# Transcription elongation factor SPT5, putative (PF3D7_0610900), Plasmodium falciparum [C6KSV4]

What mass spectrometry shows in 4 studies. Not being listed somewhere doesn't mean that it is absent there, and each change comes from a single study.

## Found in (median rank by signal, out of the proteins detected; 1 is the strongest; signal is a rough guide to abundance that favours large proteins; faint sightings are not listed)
- cultured cells (Plasmodium falciparum with Homo sapiens): rank 390 of 2500 (1 study)
- gametocytes: rank 510 of 4300 (1 study)
- cultured cells: rank 660 of 3800 (2 studies, 620 to 700)
- asexual blood stage (Plasmodium falciparum with Homo sapiens): rank 900 of 5900 (1 study)